# ptxA (Pertussis toxin subunit 1) in Bordetella pertussis

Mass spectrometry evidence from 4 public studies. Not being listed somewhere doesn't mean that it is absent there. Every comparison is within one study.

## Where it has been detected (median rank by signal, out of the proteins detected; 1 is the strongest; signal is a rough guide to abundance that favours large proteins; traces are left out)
cultured cells  no. 350 of 1500 (4 studies, 250 to 720)

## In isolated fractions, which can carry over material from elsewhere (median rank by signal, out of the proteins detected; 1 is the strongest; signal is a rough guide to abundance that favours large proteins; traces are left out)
cultured cells, culture medium  no. 3 of 710 (1 study)

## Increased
Bordetella pertussis Tohama I cultured in Steiner-Scholte medium | hfq deletion vs wild type, both in iron-replete medium | 2.1x (n=4)
Bordetella pertussis Tohama I cultured in Steiner-Scholte medium | hfq deletion vs wild type, both in iron-depleted medium | 2.4x (n=4)

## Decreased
TCA-precipitated culture supernatant of Bordetella pertussis Tohama I grown in Stainer-Scholte medium | JN1 rplN 5'-UTR mutant vs wild type | 75x (n=3)
Bordetella pertussis Tohama I cells grown in Stainer-Scholte medium | 50 mM MgSO4 modulating conditions vs non-modulating conditions, in wild type | 6.7x (n=5)